## Drosophila melanogaster Ar1 – Aldo-keto reductase 1B [M9PF61]

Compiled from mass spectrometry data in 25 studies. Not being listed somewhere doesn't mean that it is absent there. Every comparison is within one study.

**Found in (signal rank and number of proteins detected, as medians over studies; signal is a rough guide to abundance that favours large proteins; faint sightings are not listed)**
• S2 cells — no. 15 of 1400 (1 study)
• testis — no. 57 of 5700 (1 study)
• preblastoderm embryo extract — no. 39 of 2500 (1 study)
• larva — no. 72 of 5100 (2 studies, 55 to 90)
• head — no. 90 of 4600 (4 studies, 25 to 270)
• prepupa — no. 150 of 6900 (1 study)
• midgut — no. 77 of 1400 (3 studies, 64 to 220)
• S2 cells (Drosophila melanogaster with Cricket paralysis virus) — no. 60 of 750 (2 studies, 15 to 110)
• S2R+ cells — no. 150 of 4200 (1 study)
• whole body — no. 130 of 3100 (3 studies, 50 to 130)
• embryo — no. 100 of 1600 (1 study)
• male accessory gland — no. 200 of 1500 (1 study)
• flight muscle — no. 360 of 2200 (1 study)

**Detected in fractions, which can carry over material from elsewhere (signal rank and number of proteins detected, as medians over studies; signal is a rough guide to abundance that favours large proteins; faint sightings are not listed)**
• brain, mitochondria — no. 61 of 2000 (1 study)
• L2-4 cells, cytoplasm — no. 190 of 3300 (1 study)
• L2-4 cells, membranes — no. 300 of 3900 (1 study)
• L2-4 cells, soluble nuclear extract — no. 400 of 3800 (1 study)
• L2-4 cells, chromatin — no. 490 of 3400 (1 study)
• Kc167 cells, nucleus — no. 950 of 3600 (1 study)

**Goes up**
• P. entomophila infection (6 h) vs uninfected — dissected guts of adult male Drosophila melanogaster — 1.9-fold (n=5)
• P. entomophila infection (16 h) vs uninfected — dissected guts of adult male Drosophila melanogaster — 2.1-fold (n=5)
• P. entomophila infection (16 h) vs uninfected — dissected guts of adult female Drosophila melanogaster — 2.1-fold (n=5)

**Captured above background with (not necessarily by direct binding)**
• cytosolic V5-TurboID vs lacZ without TurboID — NeutrAvidin pull-downs of biotinylated proteins from fat body of non-ablated Drosophila melanogaster larvae, sampled at the 0 h time point — 9.1-fold (n=3)
• H2A.Z-FlagHA pull-down vs control pull-down — anti-FLAG pull-downs from Drosophila melanogaster ovaries — quantified only in H2A.Z bait (n=3)